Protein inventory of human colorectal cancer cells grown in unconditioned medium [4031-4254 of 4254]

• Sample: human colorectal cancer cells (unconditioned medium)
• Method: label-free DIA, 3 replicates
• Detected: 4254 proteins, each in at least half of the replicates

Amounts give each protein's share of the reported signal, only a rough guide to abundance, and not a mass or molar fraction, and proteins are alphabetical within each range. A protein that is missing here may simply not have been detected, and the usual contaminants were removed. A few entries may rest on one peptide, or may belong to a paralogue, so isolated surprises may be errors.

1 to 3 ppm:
symbol,protein
ABHD12,Lysophosphatidylserine lipase ABHD12
AIF1L,Allograft inflammatory factor 1-like
AKAP1,"A-kinase anchor protein 1, mitochondrial"
AKAP9,A-kinase anchor protein 9
ALDH5A1,"Succinate-semialdehyde dehydrogenase, mitochondrial"
ALKBH4,Alpha-ketoglutarate-dependent dioxygenase alkB homolog 4
ALKBH6,Probable RNA/DNA demethylase ALKBH6
ANAPC1,Anaphase-promoting complex subunit 1
AP4S1,AP-4 complex subunit sigma-1
APOBEC3F,DNA dC->dU-editing enzyme APOBEC-3F
ARFGEF2,Brefeldin A-inhibited guanine nucleotide-exchange protein 2
ARHGAP45,Rho GTPase-activating protein 45
ARHGEF5,Rho guanine nucleotide exchange factor 5
ARID3A,AT-rich interactive domain-containing protein 3A
ARMC6,Armadillo repeat-containing protein 6
ARMC8,Armadillo repeat-containing protein 8
ARRDC1,Arrestin domain-containing protein 1
ASF1B,Histone chaperone ASF1B
ATAD2,ATPase family AAA domain-containing protein 2
ATR,Serine/threonine-protein kinase ATR
BLTP3B,Bridge-like lipid transfer protein family member 3B
BOLA1,BolA-like protein 1
BRD7,Bromodomain-containing protein 7
BRD8,Bromodomain-containing protein 8
C1orf50,Uncharacterized protein C1orf50
C2orf69,Mitochondrial protein C2orf69
CDK12,Cyclin-dependent kinase 12
CEBPB,CCAAT/enhancer-binding protein beta
CHEK1,Serine/threonine-protein kinase Chk1
CIZ1,Cip1-interacting zinc finger protein
COL1A1,Collagen alpha 1(I) chain
COQ6,"Ubiquinone biosynthesis monooxygenase COQ6, mitochondrial"
COQ8B,"Atypical kinase COQ8B, mitochondrial"
CRELD2,Protein disulfide isomerase CRELD2
CROCC,Rootletin
CSNK1G2/CSNK1G3,Casein kinase I isoform gamma-2
CSPG4,Chondroitin sulfate proteoglycan 4
CTTNBP2NL,CTTNBP2 N-terminal-like protein
CUX1,Homeobox protein cut-like 1
CYB5A,Cytochrome b5
CYB5R1,NADH-cytochrome b5 reductase 1
D2CTA5,Ataxin 2
DCP1B,mRNA-decapping enzyme 1B
DCTD,Deoxycytidylate deaminase
DGKA,Diacylglycerol kinase alpha
DHX36,ATP-dependent DNA/RNA helicase DHX36
DTWD1,tRNA-uridine aminocarboxypropyltransferase 1
EHMT2,Histone-lysine N-methyltransferase EHMT2
ELMO2,Engulfment and cell motility protein 2
EMSY,BRCA2-interacting transcriptional repressor EMSY
EPHA1,Ephrin type-A receptor 1
ERBB2,Receptor tyrosine-protein kinase erbB-2
FAM168B,Myelin-associated neurite-outgrowth inhibitor
FAM234A,Protein FAM234A
FAM8A1,Protein FAM8A1
FANCD2,Fanconi anemia group D2 protein
FLVCR1,Choline/ethanolamine transporter FLVCR1
FRAS1,Extracellular matrix organizing protein FRAS1
FTH1,Ferritin heavy chain
FZD6,Frizzled-6
GLE1,mRNA export factor GLE1
GOLGA5,Golgin subfamily A member 5
GPRC5C,G-protein coupled receptor family C group 5 member C
HEXA,Beta-hexosaminidase
HOOK2,Protein Hook homolog 2
HSPA2,Heat shock-related 70 kDa protein 2
ICAM5,Intercellular adhesion molecule 5
IFI35,Interferon-induced 35 kDa protein
IMPACT,Protein IMPACT
INPP4B,Inositol polyphosphate 4-phosphatase type II
IQCF3,IQ motif containing F3
ISG20L2,Interferon-stimulated 20 kDa exonuclease-like 2
ITGB5,Integrin beta-5
KATNA1,Katanin p60 ATPase-containing subunit A1
KDM1B,Lysine-specific histone demethylase 2
KIAA1217,Sickle tail protein homolog
KIF13A,Kinesin-like protein KIF13A
KLF13,Krueppel-like factor 13
KPNA4,Importin subunit alpha-3
KTI12,Protein KTI12 homolog
LARP6,La-related protein 6
LCOR,Ligand-dependent corepressor
MACO1,Macoilin
MAF1,Repressor of RNA polymerase III transcription MAF1 homolog
MARS2,"Methionine--tRNA ligase, mitochondrial"
MARVELD1,MARVEL domain-containing protein 1
MED1,Mediator of RNA polymerase II transcription subunit 1
MED8,Mediator of RNA polymerase II transcription subunit 8
MEX3C,RNA-binding E3 ubiquitin-protein ligase MEX3C
MFF,Mitochondrial fission factor
MRPL32,Large ribosomal subunit protein bL32m
MT-ND1,NADH-ubiquinone oxidoreductase chain 1
MTARC2,Mitochondrial amidoxime reducing component 2
MTE,Metallothionein
MTMR6,"Phosphatidylinositol-3,5-bisphosphate 3-phosphatase MTMR6"
MVK,Mevalonate kinase
NBN,Nibrin
NCK1,SH2/SH3 adapter protein NCK1
NR2F2,COUP transcription factor 2
NRDE2,Nuclear exosome regulator NRDE2
NT5E,5'-nucleotidase
OARD1,ADP-ribose glycohydrolase OARD1
PARS2,"Probable proline--tRNA ligase, mitochondrial"
PASK,PAS domain-containing serine/threonine-protein kinase
PCMTD2,Protein-L-isoaspartate O-methyltransferase domain-containing protein 2
PDK3,"[Pyruvate dehydrogenase (acetyl-transferring)] kinase isozyme 3, mitochondrial"
Pe7Fe14,PJA2/FER fusion protein
PEX3,Peroxisomal biogenesis factor 3
PHAF1,Phagosome assembly factor 1
PHLDB1,Pleckstrin homology-like domain family B member 1
PIK3AP1,Phosphoinositide 3-kinase adapter protein 1
PKMYT1,Membrane-associated tyrosine- and threonine-specific cdc2-inhibitory kinase
POLR3F,DNA-directed RNA polymerase III subunit RPC6
PPM1F,Protein phosphatase 1F
PRKAB2,5'-AMP-activated protein kinase subunit beta-2
PRKCI,Protein kinase C iota type
PTPRF,Receptor-type tyrosine-protein phosphatase F
PTPRS,Receptor-type tyrosine-protein phosphatase S
RAB11FIP5,RAB11 family interacting protein 5
RAB12,"RAB12, member RAS oncogene family"
RBM47,RNA-binding protein 47
RBM7,RNA-binding protein 7
RNF170,E3 ubiquitin-protein ligase RNF170
RPP40,Ribonuclease P protein subunit p40
RPUSD3,Mitochondrial mRNA pseudouridine synthase RPUSD3
RRP8,Ribosomal RNA-processing protein 8
RWDD1,RWD domain-containing protein 1
SAP130,Histone deacetylase complex subunit SAP130
SCFD2,Sec1 family domain-containing protein 2
SDHAF1,"Succinate dehydrogenase assembly factor 1, mitochondrial"
SH3RF1,E3 ubiquitin-protein ligase SH3RF1
SIRPA,Tyrosine-protein phosphatase non-receptor type substrate 1
SKI,Ski oncogene
SLC35A1,CMP-sialic acid transporter
SMPD2,Sphingomyelin phosphodiesterase 2
SMYD3,Histone-lysine N-methyltransferase SMYD3
SNX16,Sorting nexin-16
SPECC1,Sperm antigen with calponin homology and coiled-coil domains 1
SRGAP1,SLIT-ROBO Rho GTPase-activating protein 1
SSBP3,Single-stranded DNA-binding protein 3
STIM1,Stromal interaction molecule 1
STN1,CST complex subunit STN1
SVIP,Small VCP/p97-interacting protein
TANK,TRAF family member-associated NF-kappa-B activator
TBC1D10A,TBC1 domain family member 10A
TBC1D2B,TBC1 domain family member 2B
TCEAL4,Transcription elongation factor A protein-like 4
TDRD7,Tudor domain-containing protein 7
TIAM1,Rho guanine nucleotide exchange factor TIAM1
TLK1,Tousled like kinase 1
TMEM209,Transmembrane protein 209
TMEM50B,Transmembrane protein 50B
TNRC6A,Trinucleotide repeat-containing gene 6A protein
TNS4,Tensin-4
TSR3,18S rRNA aminocarboxypropyltransferase
TTC27,Tetratricopeptide repeat protein 27
V9GZN0,Histone H2A
WDR62,WD repeat-containing protein 62
WDR89,WD repeat-containing protein 89
ZBTB11,Zinc finger and BTB domain-containing protein 11
ZFAND2B,AN1-type zinc finger protein 2B
ZNF24,Zinc finger protein 24
ZNF845/ZNF320,Zinc finger protein 845
ZNF888/ZNF28/ZNF468/…,Zinc finger protein 888
ZNHIT3,Zinc finger HIT domain-containing protein 3

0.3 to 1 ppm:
gene,description
A8K900,Mitochondrial GTPase 1
AAMDC,Adipogenesis associated Mth938 domain containing
AFF4,AF4/FMR2 family member 4
BDH2,Dehydrogenase/reductase SDR family member 6
CCNT2,Cyclin-T2
CDC20,Cell division cycle protein 20 homolog
CENPB,Major centromere autoantigen B
CENPC,Centromere protein C
ELOA,Elongin-A
EPHB4,Ephrin type-B receptor 4
ESS2,Splicing factor ESS-2 homolog
FBXO7,F-box only protein 7
FTSJ1,tRNA (cytidine(32)/guanosine(34)-2'-O)-methyltransferase
GPATCH4,G patch domain-containing protein 4
GPC4/GPC6,Glypican-4
IQGAP3,Ras GTPase-activating-like protein IQGAP3
LRIF1,Ligand-dependent nuclear receptor-interacting factor 1
MADD,MAP kinase-activating death domain protein
MAP1A,Microtubule-associated protein 1A
MED29,Mediator of RNA polymerase II transcription subunit 29
MLLT6,Protein AF-17
MPP1,55 kDa erythrocyte membrane protein
MRPS18C,Small ribosomal subunit protein bS18m
NBEAL2,Neurobeachin like 2
NFKB1,Nuclear factor NF-kappa-B p105 subunit
NHS,Actin remodeling regulator NHS
NOTCH2,Neurogenic locus notch homolog protein 2
NSRP1,Nuclear speckle splicing regulatory protein 1
NTAQ1,Protein N-terminal glutamine amidohydrolase
PCDH12,Protocadherin-12
PHF12,PHD finger protein 12
PSMG4,Proteasome assembly chaperone 4
RBBP5,Retinoblastoma-binding protein 5
RPS6KA1,Ribosomal protein S6 kinase alpha-1
SAPCD2,Suppressor APC domain-containing protein 2
SAV1,Protein salvador homolog 1
SDR39U1,Epimerase family protein SDR39U1
SH2D4A,SH2 domain-containing protein 4A
SLC27A3,Long-chain fatty acid transport protein 3
TBC1D1,TBC1 domain family member 1
TCF20,Transcription factor 20
TFAP4,Transcription factor AP-4
THSD4,Thrombospondin type-1 domain-containing protein 4
TNFAIP2,Tumor necrosis factor alpha-induced protein 2
TRAF2,TNF receptor-associated factor 2
TRIM24,Transcription intermediary factor 1-alpha
TRIO,Triple functional domain protein
TUBGCP5,Gamma-tubulin complex component 5
UFSP2,Ufm1-specific protease 2
WDCP,WD repeat and coiled-coil-containing protein
WWP2,NEDD4-like E3 ubiquitin-protein ligase WWP2
ZBTB21,Zinc finger and BTB domain-containing protein 21
ZNF385A,Zinc finger protein 385A
ZNF511,Zinc finger protein 511
ZNF667/ZFP37,Zinc finger protein 667

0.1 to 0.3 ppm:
symbol,protein_name
ADAM22,Disintegrin and metalloproteinase domain-containing protein 22
DNAJC1,DnaJ homolog subfamily C member 1
MAPRE3,Microtubule-associated protein RP/EB family member 3
ZBTB1,Zinc finger and BTB domain-containing protein 1